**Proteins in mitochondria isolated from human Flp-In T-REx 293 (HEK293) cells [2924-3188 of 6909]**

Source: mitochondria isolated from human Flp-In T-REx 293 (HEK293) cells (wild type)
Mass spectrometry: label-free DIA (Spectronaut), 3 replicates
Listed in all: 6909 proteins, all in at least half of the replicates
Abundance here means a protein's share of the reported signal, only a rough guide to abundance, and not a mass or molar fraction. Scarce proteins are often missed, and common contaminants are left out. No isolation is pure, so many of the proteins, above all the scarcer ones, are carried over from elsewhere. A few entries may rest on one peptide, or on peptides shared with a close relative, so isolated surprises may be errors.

gene name	description	share (ppm)	known location
TAPT1	Transmembrane anterior posterior transformation protein 1 homolog	46	cytoplasm and cytoskeleton
NPM3	Nucleoplasmin-3	46	nucleus and nucleolus
BLOC1S2	Biogenesis of lysosome-related organelles complex 1 subunit 2	46	cytoplasm and cytoskeleton
CHDH	Choline dehydrogenase, mitochondrial	46	mitochondrion
PSMD11	26S proteasome non-ATPase regulatory subunit 11	46	nucleus and cytoplasm
SEC24B	Protein transport protein Sec24B	46	cytoplasmic vesicle and copii-coated vesicle membrane
WASL	Actin nucleation-promoting factor WASL	46	cytoplasm and cytoskeleton
DAB2	Disabled homolog 2	46	cytoplasm and cytoplasmic vesicle
PFDN1	Prefoldin subunit 1	46	
THG1L	Probable tRNA(His) guanylyltransferase	46	cytoplasm and mitochondrion
DDX50	ATP-dependent RNA helicase DDX50	46	nucleus and nucleolus
IFI30	Gamma-interferon-inducible lysosomal thiol reductase	46	secreted and lysosome
QKI	KH domain-containing RNA-binding protein QKI	46	nucleus and cytoplasm
NOTCH2	Neurogenic locus notch homolog protein 2	46	cell membrane and nucleus
ATP11A	Phospholipid-transporting ATPase IH	46	cell membrane and early endosome
ADAR	Double-stranded RNA-specific adenosine deaminase	46	cytoplasm and nucleus
MAP1B	Microtubule-associated protein 1B	46	cytoplasm and cytoskeleton
ATP6V1D	V-type proton ATPase subunit D	46	membrane and cytoplasmic vesicle
SUMF1	Formylglycine-generating enzyme	46	endoplasmic reticulum
PFDN5	Prefoldin subunit 5	46	nucleus and cytoplasm
CRABP2	Cellular retinoic acid-binding protein 2	46	cytoplasm and endoplasmic reticulum
FARS2	Phenylalanine--tRNA ligase, mitochondrial	46	mitochondrion
TAFAZZIN	Tafazzin	46	mitochondrion and cytoplasm
UFSP2	Ufm1-specific protease 2	46	endoplasmic reticulum and cytoplasm
DYNLL1	Dynein light chain 1, cytoplasmic	46	cytoplasm and cytoskeleton
VMA22	Vacuolar ATPase assembly protein VMA22	46	endosome and lysosome
HDDC2	5'-deoxynucleotidase HDDC2	46	
SELENOS	Selenoprotein S	46	endoplasmic reticulum and cytoplasm
C2CD5	C2 domain-containing protein 5	45	cytoplasmic vesicle membrane and cytoplasm
HPCAL1	Hippocalcin-like protein 1	45	membrane
IGSF3	Immunoglobulin superfamily member 3	45	membrane
DNLZ	DNL-type zinc finger protein	45	mitochondrion
BRD3	Bromodomain-containing protein 3	45	nucleus and chromosome
TOR2A	Torsin-2A	45	endoplasmic reticulum
PYM1	Partner of Y14 and mago	45	cytoplasm and nucleus
TMEM181	Transmembrane protein 181	45	membrane
FAM210B	Protein FAM210B, mitochondrial	45	mitochondrion
EIF2AK2	Interferon-induced, double-stranded RNA-activated protein kinase	45	cytoplasm and nucleus
NLRX1	NLR family member X1	45	mitochondrion
TMEM168	Transmembrane protein 168	45	nucleus
ALG12	Dol-P-Man:Man(7)GlcNAc(2)-PP-Dol alpha-1,6-mannosyltransferase	45	endoplasmic reticulum
NUDT1	Oxidized purine nucleoside triphosphate hydrolase	45	cytoplasm and cytosol
SPAG7	Sperm-associated antigen 7	45	nucleus
SF3A3	Splicing factor 3A subunit 3	45	nucleus
TIPRL	TIP41-like protein	45	cytoplasm
MYG1	MYG1 exonuclease	45	nucleus and nucleoplasm
RAB31	Ras-related protein Rab-31	45	Golgi and early endosome
ADISSP	Adipose-secreted signaling protein	45	secreted
DHRS1	Dehydrogenase/reductase SDR family member 1	45	endoplasmic reticulum
EPS15	Epidermal growth factor receptor substrate 15	45	cytoplasm and cell membrane
CC2D1A	Coiled-coil and C2 domain-containing protein 1A	45	cytoplasm and nucleus
MAP7	Ensconsin	45	cytoplasm and perinuclear region
NHP2	H/ACA ribonucleoprotein complex subunit 2	45	nucleus and nucleolus
HDAC2	Histone deacetylase 2	45	nucleus and cytoplasm
SF3B5	Splicing factor 3B subunit 5	45	nucleus
EPB41L5	Band 4.1-like protein 5	45	cytoplasm and cell junction
TEFM	Transcription elongation factor, mitochondrial	45	mitochondrion
DLGAP4	Disks large-associated protein 4	45	membrane
EBNA1BP2	Probable rRNA-processing protein EBP2	45	nucleus and nucleolus
IRGQ	Immunity-related GTPase family Q protein	45	lysosome and cytoplasmic vesicle
MRM1	rRNA methyltransferase 1, mitochondrial	45	mitochondrion
TMF1	TATA element modulatory factor	45	cytoplasm and nucleus
ERGIC2	Endoplasmic reticulum-Golgi intermediate compartment protein 2	45	endoplasmic reticulum and Golgi
ATP6V1H	V-type proton ATPase subunit H	45	cytoplasmic vesicle and clathrin-coated vesicle membrane
LARP1B	La-related protein 1B	45	
GGA2	ADP-ribosylation factor-binding protein GGA2	45	Golgi and endosome membrane
FBN2	Fibrillin-2	45	secreted and extracellular space
CNTROB	Centrobin	45	cytoplasm and cytoskeleton
GEMIN4	Gem-associated protein 4	45	cytoplasm and nucleus
TOM1L1	TOM1-like protein 1	45	Golgi and endosome membrane
XKR8	XK-related protein 8	45	cell membrane and cytoplasm
C1orf226	Uncharacterized protein C1orf226	45	
MAP1A	Microtubule-associated protein 1A	45	cytoplasm and cytoskeleton
DDB1	DNA damage-binding protein 1	45	cytoplasm and nucleus
GLCE	D-glucuronyl C5-epimerase	45	Golgi
BMP2K	BMP-2-inducible protein kinase	45	nucleus
EFR3B	Protein EFR3 homolog B	45	cell membrane and cytoplasm
VPS28	Vacuolar protein sorting-associated protein 28 homolog	45	cell membrane and late endosome membrane
NPTX2	Neuronal pentraxin-2	45	secreted
HDGF	Hepatoma-derived growth factor	45	nucleus and cytoplasm
MCM5	DNA replication licensing factor MCM5	45	nucleus and chromosome
RSPRY1	RING finger and SPRY domain-containing protein 1	44	secreted
XXYLT1	Xyloside xylosyltransferase 1	44	endoplasmic reticulum
XRN2	5'-3' exoribonuclease 2	44	nucleus and nucleolus
HMGA2	High mobility group protein HMGI-C	44	nucleus
OSTM1	Osteopetrosis-associated transmembrane protein 1	44	lysosome
EPS8	Epidermal growth factor receptor kinase substrate 8	44	cytoplasm and cell cortex
ZNF777	Zinc finger protein 777	44	nucleus
MTERF3	Transcription termination factor 3, mitochondrial	44	mitochondrion
ROCK2	Rho-associated protein kinase 2	44	cytoplasm and cell membrane
NOP2	28S rRNA (cytosine(4447)-C(5))-methyltransferase	44	nucleus and nucleolus
PARVA	Alpha-parvin	44	cell junction and focal adhesion
YIPF1	Protein YIPF1	44	Golgi and late endosome membrane
SNAPIN	SNARE-associated protein Snapin	44	membrane and cytoplasm
SSB	Lupus La protein	44	nucleus
PGLS	6-phosphogluconolactonase	44	cytoplasm
OXLD1	Oxidoreductase-like domain-containing protein 1	44	
EXTL3	Exostosin-like 3	44	endoplasmic reticulum and Golgi
OSBPL9	Oxysterol-binding protein-related protein 9	44	late endosome membrane and Golgi
MGRN1	E3 ubiquitin-protein ligase MGRN1	44	early endosome and cytoplasm
DESI2	Deubiquitinase DESI2	44	cytoplasm
ERAP1	Endoplasmic reticulum aminopeptidase 1	44	endoplasmic reticulum
LIG3	DNA ligase 3	44	mitochondrion and nucleus
GALNT12	Polypeptide N-acetylgalactosaminyltransferase 12	44	Golgi
SLC26A2	Sulfate transporter	44	cell membrane and apical cell membrane
PALLD	Palladin	44	cytoplasm and cytoskeleton
ZDHHC5	Palmitoyltransferase ZDHHC5	44	cell membrane and synapse
TMEM222	Transmembrane protein 222	44	membrane and cell projection
PYURF	Protein preY, mitochondrial	44	mitochondrion
TRMT11	tRNA (guanine(10)-N(2))-methyltransferase TRMT11	44	cytoplasm
DPY19L1	Protein C-mannosyl-transferase DPY19L1	44	endoplasmic reticulum
LSM2	U6 snRNA-associated Sm-like protein LSm2	44	nucleus
FXYD6	FXYD domain-containing ion transport regulator 6	44	cell membrane
IQGAP3	Ras GTPase-activating-like protein IQGAP3	44	
STAM	Signal transducing adapter molecule 1	44	cytoplasm and early endosome membrane
CAB39	Calcium-binding protein 39	44	cytoplasm
GYG1	Glycogenin-1	43	cytoplasm and nucleus
LRCH2	Leucine-rich repeat and calponin homology domain-containing protein 2	43	
NIBAN2	Protein Niban 2	43	cytoplasm and cytosol
SUSD5	Sushi domain-containing protein 5	43	membrane
SRPK2	SRSF protein kinase 2	43	cytoplasm and nucleus
EXOC2	Exocyst complex component 2	43	midbody and midbody ring
OSBPL5	Oxysterol-binding protein-related protein 5	43	endoplasmic reticulum
NUP188	Nucleoporin NUP188	43	nucleus and nuclear pore complex
SRGAP2	SLIT-ROBO Rho GTPase-activating protein 2	43	cell membrane and cell projection
CUEDC2	CUE domain-containing protein 2	43	cytoplasm and nucleus
WARS1	Tryptophan--tRNA ligase, cytoplasmic	43	cytoplasm
NHLRC3	NHL repeat-containing protein 3	43	secreted
PRKAA1	5'-AMP-activated protein kinase catalytic subunit alpha-1	43	cytoplasm and nucleus
GMPS	GMP synthase [glutamine-hydrolyzing]	43	cytoplasm and cytosol
CALCOCO1	Calcium-binding and coiled-coil domain-containing protein 1	43	cytoplasm and nucleus
LPCAT4	Lysophospholipid acyltransferase LPCAT4	43	endoplasmic reticulum
RECQL	ATP-dependent DNA helicase Q1	43	nucleus
PM20D2	Xaa-Arg dipeptidase	43	
ABCB8	Mitochondrial potassium channel ATP-binding subunit	43	mitochondrion
LTA4H	Leukotriene A-4 hydrolase	43	cytoplasm
STEAP2	Metalloreductase STEAP2	43	endosome membrane and cell membrane
EXOC8	Exocyst complex component 8	43	cytoplasm and perinuclear region
FTL	Ferritin light chain	43	cytoplasmic vesicle and autophagosome
PREPL	Prolyl endopeptidase-like	43	cytoplasm and cytosol
ADIPOR2	Adiponectin receptor protein 2	43	cell membrane
CYBA	Cytochrome b-245 light chain	43	cell membrane
MTFR1	Mitochondrial fission regulator 1	43	mitochondrion
TIMM17A	Mitochondrial import inner membrane translocase subunit Tim17-A	43	mitochondrion
SMC4	Structural maintenance of chromosomes protein 4	43	nucleus and cytoplasm
DMAC2L	ATP synthase subunit s, mitochondrial	43	mitochondrion
TIA1	Cytotoxic granule associated RNA binding protein TIA1	43	nucleus and cytoplasm
CAMK2D	Calcium/calmodulin-dependent protein kinase type II subunit delta	43	cell membrane and sarcolemma
CTSV	Cathepsin L2	43	lysosome
DERPC	Decreased expression in renal and prostate cancer protein	43	nucleus
IGFBP5	Insulin-like growth factor-binding protein 5	42	secreted and cytoplasm
SRSF4	Serine/arginine-rich splicing factor 4	42	nucleus
EFNB3	Ephrin-B3	42	membrane
DTD1	D-aminoacyl-tRNA deacylase 1	42	nucleus and cytoplasm
SERINC3	Serine incorporator 3	42	cell membrane and Golgi
B4GALT3	Beta-1,4-galactosyltransferase 3	42	Golgi
PSMA3	Proteasome subunit alpha type-3	42	cytoplasm and nucleus
PTPA	Serine/threonine-protein phosphatase 2A activator	42	cytoplasm and nucleus
PSMA2	Proteasome subunit alpha type-2	42	cytoplasm and nucleus
CHERP	Calcium homeostasis endoplasmic reticulum protein	42	cytoplasm and perinuclear region
PARD6B	Partitioning defective 6 homolog beta	42	cytoplasm and cell membrane
C1orf21	Uncharacterized protein C1orf21	42	
EXOC6	Exocyst complex component 6	42	cytoplasm and perinuclear region
FTSJ1	tRNA (cytidine(32)/guanosine(34)-2'-O)-methyltransferase	42	cytoplasm and nucleus
CDH4	Cadherin-4	42	cell membrane
C1GALT1	Glycoprotein-N-acetylgalactosamine 3-beta-galactosyltransferase 1	42	membrane
CUL1	Cullin-1	42	
STRN3	Striatin-3	42	cytoplasm and membrane
CLYBL	Citramalyl-CoA lyase, mitochondrial	42	mitochondrion
HSPA14	Heat shock 70 kDa protein 14	42	cytoplasm and cytosol
RELCH	RAB11-binding protein RELCH	42	recycling endosome and Golgi
SC5D	Lathosterol oxidase	42	endoplasmic reticulum
COQ6	Ubiquinone biosynthesis monooxygenase COQ6, mitochondrial	42	mitochondrion and Golgi
GPC1	Glypican-1	42	cell membrane and endosome
CETN3	Centrin-3	42	cytoplasm and cytoskeleton
TWF1	Twinfilin-1	42	cytoplasm and cytoskeleton
SF3A2	Splicing factor 3A subunit 2	42	nucleus
SUN1	SUN domain-containing protein 1	42	nucleus
VPS72	Vacuolar protein sorting-associated protein 72 homolog	42	nucleus
PNPO	Pyridoxine-5'-phosphate oxidase	42	
MTFR2	Mitochondrial fission regulator 2	42	mitochondrion
PRKAR2B	cAMP-dependent protein kinase type II-beta regulatory subunit	42	cytoplasm and cell membrane
ECE1	Endothelin-converting enzyme 1	42	cell membrane
TRUB2	Pseudouridylate synthase TRUB2, mitochondrial	42	mitochondrion
EHHADH	Peroxisomal bifunctional enzyme	42	peroxisome
DHRS13	Dehydrogenase/reductase SDR family member 13	42	secreted
NUDT9	ADP-ribose pyrophosphatase, mitochondrial	42	mitochondrion
RPS6KA3	Ribosomal protein S6 kinase alpha-3	42	nucleus and cytoplasm
SEC16A	Protein transport protein Sec16A	42	endoplasmic reticulum and Golgi
AKR1B1	Aldo-keto reductase family 1 member B1	42	cytoplasm
NUP160	Nuclear pore complex protein Nup160	42	nucleus and nuclear pore complex
DDX23	Probable ATP-dependent RNA helicase DDX23	42	nucleus and chromosome
TCEA1	Transcription elongation factor A protein 1	42	nucleus
GORASP2	Golgi reassembly-stacking protein 2	42	Golgi and endoplasmic reticulum
CRMP1	Dihydropyrimidinase-related protein 1	42	cytoplasm and cytoskeleton
NAGA	Alpha-N-acetylgalactosaminidase	42	lysosome
ABLIM1	Actin-binding LIM protein 1	42	cytoplasm and cytoskeleton
LTV1	Protein LTV1 homolog	42	cytoplasm
ADAMTS1	A disintegrin and metalloproteinase with thrombospondin motifs 1	42	secreted and extracellular space
DOCK11	Dedicator of cytokinesis protein 11	42	
POLR2H	DNA-directed RNA polymerases I, II, and III subunit RPABC3	42	nucleus and nucleolus
PIGH	Phosphatidylinositol N-acetylglucosaminyltransferase subunit H	42	cytoplasm
KIFAP3	Kinesin-associated protein 3	42	
EPHB4	Ephrin type-B receptor 4	42	cell membrane
VPS51	Vacuolar protein sorting-associated protein 51 homolog	42	Golgi and recycling endosome
STX3	Syntaxin-3	41	apical cell membrane and nucleus
DCTN6	Dynactin subunit 6	41	cytoplasm and cytoskeleton
SLC12A9	Solute carrier family 12 member 9	41	cell membrane and lysosome
LPP	Lipoma-preferred partner	41	nucleus and cytoplasm
PUSL1	tRNA pseudouridine synthase-like 1	41	
GSTZ1	Maleylacetoacetate isomerase	41	cytoplasm
RBM3	RNA-binding protein 3	41	nucleus and cytoplasm
GHDC	GH3 domain-containing protein	41	endoplasmic reticulum and nucleus
UMPS	Uridine 5'-monophosphate synthase	41	
WDR70	WD repeat-containing protein 70	41	
CAPNS1	Calpain small subunit 1	41	cytoplasm and cell membrane
DDX20	Probable ATP-dependent RNA helicase DDX20	41	cytoplasm and nucleus
TXLNG	Gamma-taxilin	41	nucleus and cytoplasm
EIF5B	Eukaryotic translation initiation factor 5B	41	cytoplasm
PDK2	[Pyruvate dehydrogenase (acetyl-transferring)] kinase isozyme 2, mitochondrial	41	mitochondrion
SPECC1	Cytospin-B	41	nucleus and membrane
MICA	MHC class I polypeptide-related sequence A	41	cell membrane and cytoplasm
CHMP1B	Charged multivesicular body protein 1b	41	cytoplasm and cytosol
GOLGA3	Golgin subfamily A member 3	41	cytoplasm and Golgi
KPNA1	Importin subunit alpha-5	41	cytoplasm and nucleus
CMPK1	UMP-CMP kinase	41	nucleus and cytoplasm
MVB12A	Multivesicular body subunit 12A	41	cytoplasm and nucleus
BLVRA	Biliverdin reductase A	41	cytoplasm and cytosol
FHIT	Bis(5'-adenosyl)-triphosphatase	41	cytoplasm and mitochondrion
CD109	CD109 antigen	41	cell membrane
PEX3	Peroxisomal biogenesis factor 3	41	peroxisome
TMEM63B	Mechanosensitive cation channel TMEM63B	41	cell membrane and endoplasmic reticulum
SRRM1	Serine/arginine repetitive matrix protein 1	41	nucleus
XRCC1	DNA repair protein XRCC1	41	nucleus and chromosome
BYSL	Bystin	41	cytoplasm and nucleus
H6PD	GDH/6PGL endoplasmic bifunctional protein	41	endoplasmic reticulum
AHNAK2	Protein AHNAK2	41	nucleus
CELSR2	Cadherin EGF LAG seven-pass G-type receptor 2	41	cell membrane
RELL1	RELT-like protein 1	41	cell membrane
VPS4B	Vacuolar protein sorting-associated protein 4B	41	late endosome membrane
UBE2A	Ubiquitin-conjugating enzyme E2 A	41	late endosome and lysosome
TRMT61B	tRNA (adenine(58)-N(1))-methyltransferase, mitochondrial	41	mitochondrion
CFAP20	Cilia- and flagella-associated protein 20	41	nucleus and cytoplasm
CAMK2B	Calcium/calmodulin-dependent protein kinase type II subunit beta	41	cytoplasm and cytoskeleton
ZDHHC17	Palmitoyltransferase ZDHHC17	41	Golgi and cytoplasmic vesicle membrane
COPB1	Coatomer subunit beta	41	cytoplasm and Golgi
PTPRK	Receptor-type tyrosine-protein phosphatase kappa	41	cell junction and adherens junction
NCOA5	Nuclear receptor coactivator 5	41	nucleus
BCAS2	Pre-mRNA-splicing factor SPF27	41	nucleus and nucleolus
DGKE	Diacylglycerol kinase epsilon	41	membrane and cytoplasm
GLMP	Glycosylated lysosomal membrane protein	41	lysosome
CBX5	Chromobox protein homolog 5	41	nucleus and chromosome
MLLT11	Protein AF1q	41	nucleus and cytoplasm
WDR18	WD repeat-containing protein 18	41	nucleus and nucleolus
USP9X	Ubiquitin carboxyl-terminal hydrolase 9X	41	cytoplasm and cytosol
PSMA6	Proteasome subunit alpha type-6	40	cytoplasm and nucleus
PLEKHA7	Pleckstrin homology domain-containing family A member 7	40	cell junction and adherens junction
TARS3	Threonine--tRNA ligase 2, cytoplasmic	40	cytoplasm and nucleus
CCNYL1	Cyclin-Y-like protein 1	40	cell membrane
ISY1	Pre-mRNA-splicing factor ISY1 homolog	40	nucleus
NCAPD2	Condensin complex subunit 1	40	nucleus and cytoplasm
CIBAR1	CBY1-interacting BAR domain-containing protein 1	40	cytoplasm and cytoskeleton
TRMT2B	tRNA (uracil-5-)-methyltransferase homolog B	40	mitochondrion
C1GALT1C1	C1GALT1-specific chaperone 1	40	membrane
ANO10	Anoctamin-10	40	cell membrane